# LOC100500200, Enoyl reductase (ER) domain-containing protein in Glycine max

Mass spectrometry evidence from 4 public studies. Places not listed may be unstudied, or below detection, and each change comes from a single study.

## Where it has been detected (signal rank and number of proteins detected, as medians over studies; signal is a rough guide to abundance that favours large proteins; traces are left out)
* tofu; #190 of 1300 (1 study)
* miso (microbial community with Glycine max); #290 of 1200 (1 study)
* root; #950 of 5500 (1 study)
* leaf; #1100 of 7200 (1 study)
* tempeh (microbial community with Glycine max); #530 of 1100 (1 study)
* radicle; #1500 of 3100 (1 study)